CDK-activating kinase assembly factor MAT1 (MNAT1), Gallus gallus

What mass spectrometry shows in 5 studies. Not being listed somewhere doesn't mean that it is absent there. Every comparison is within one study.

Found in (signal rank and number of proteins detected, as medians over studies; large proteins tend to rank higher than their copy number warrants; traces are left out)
  DT40 cells | #3100 of 6100 (1 study)
  bursa of Fabricius (Gallus gallus with Reticuloendotheliosis virus) | #3200 of 5600 (1 study)
  chondrogenic micromass culture | #3600 of 5900 (1 study)
  midbrain | #3700 of 5800 (1 study)

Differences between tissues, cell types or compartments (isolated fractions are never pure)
  migrasomes (collagen) vs cell body, in Gallus gallus embryo cells: 1.9× lower (n=3)
  migrasomes (trypsin) vs cell body, in Gallus gallus embryo cells: 1.9× lower (n=2)